# Plasmodium falciparum blood-stage proteome after conditional RBX1 deletion (36 h)

RBX1 is the RING-box protein that binds Cullin scaffolds and brings the ubiquitin-conjugating enzyme to Cullin-RING ligase complexes. In P. falciparum 3D7 parasites carrying a floxed RBX1 gene, rapamycin activates DiCre recombinase to excise the gene. Ring-stage cultures were treated with rapamycin or DMSO and whole-parasite proteomes were compared at the 36 h time point.

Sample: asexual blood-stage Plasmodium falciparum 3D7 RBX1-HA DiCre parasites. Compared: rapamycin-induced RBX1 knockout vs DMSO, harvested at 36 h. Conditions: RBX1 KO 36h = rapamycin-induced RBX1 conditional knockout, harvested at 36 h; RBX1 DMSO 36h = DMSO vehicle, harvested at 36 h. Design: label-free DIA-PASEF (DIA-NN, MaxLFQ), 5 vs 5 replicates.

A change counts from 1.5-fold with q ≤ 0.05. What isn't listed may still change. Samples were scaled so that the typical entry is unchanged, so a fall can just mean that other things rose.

Of 3749 proteins compared, 1 was higher and 2 lower in “RBX1 KO 36h” than in “RBX1 DMSO 36h”.

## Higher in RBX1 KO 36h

| gene | protein | factor |
| --- | --- | --- |
| PF3D7_1335000 | MSP7-like protein | 3.2-fold |

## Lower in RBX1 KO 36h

| gene | protein name | factor |
| --- | --- | --- |
| PF3D7_0811000 | Cullin-1, putative | 2.7-fold |
| PF3D7_0629800 | Cullin-like protein, putative | 2-fold |

Very few proteins shift at this time point. The clearest decreases are in Cullin-1 and a Cullin-like protein, which fits the loss of their RING partner destabilising the cullin scaffolds. An MSP7-like merozoite protein is increased.